**mcm5 (DNA replication licensing factor MCM5) in Danio rerio [Q6NV07]**

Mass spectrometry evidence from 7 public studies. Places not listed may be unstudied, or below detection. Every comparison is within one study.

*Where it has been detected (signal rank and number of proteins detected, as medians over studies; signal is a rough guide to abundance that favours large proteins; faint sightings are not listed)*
- PAC2 cells  rank 620 of 6400 (1 study)
- embryo  rank 380 of 1500 (1 study)
- larva  rank 440 of 1300 (1 study)
- endothelial cells  rank 640 of 2000 (1 study)
- testis  rank 580 of 1100 (1 study)
- larval trunk  rank 2100 of 5700 (1 study)
- sperm  rank 2900 of 4700 (1 study)

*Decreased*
- day 14 (stationary phase) vs day 8 (exponential phase), in zebrafish PAC2 embryonic cell line cultured cells: 1.7x (n=4)
- day 28 (late stationary phase) vs day 4 (early exponential phase), in zebrafish PAC2 embryonic cell line cultured cells: 5.4x (n=3)
- day 18 (early stationary phase) vs day 7 (mid-exponential phase), in zebrafish PAC2 embryonic cell line cultured cells: 4.1x (n=3)